WASHC2A (WASH complex subunit 2A) in Bos taurus

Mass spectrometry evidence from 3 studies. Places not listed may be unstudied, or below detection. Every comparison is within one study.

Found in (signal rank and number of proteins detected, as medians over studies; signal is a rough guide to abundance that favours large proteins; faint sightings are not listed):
  arcuate nucleus  #930 of 4300 (1 study)
  kidney  #1100 of 5200 (1 study)
  myoblasts  #2500 of 4800 (1 study)